Title: GLA, Alpha-galactosidase in Sus scrofa [A0A287B636]

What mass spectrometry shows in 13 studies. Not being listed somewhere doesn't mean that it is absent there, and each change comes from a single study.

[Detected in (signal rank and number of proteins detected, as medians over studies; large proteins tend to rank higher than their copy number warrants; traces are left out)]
cerebrospinal fluid; no. 280 of 740 (1 study)
pituitary gland; no. 1000 of 6400 (1 study)
peripheral blood mononuclear cells; no. 1000 of 2800 (1 study)
liver; no. 1700 of 5600 (1 study)
IPEC-J2 cells; no. 1100 of 2000 (1 study)
lung; no. 2000 of 6100 (1 study)
pancreatic ductal organoids; no. 2300 of 8300 (1 study)
airway leukocytes; no. 1400 of 2400 (1 study)
pancreas; no. 2500 of 6500 (2 studies, 1600 to 3300)
kidney; no. 1900 of 3300 (1 study)
lung; no. 2300 of 4600 (1 study)
anterior pituitary cells; no. 3600 of 6400 (1 study)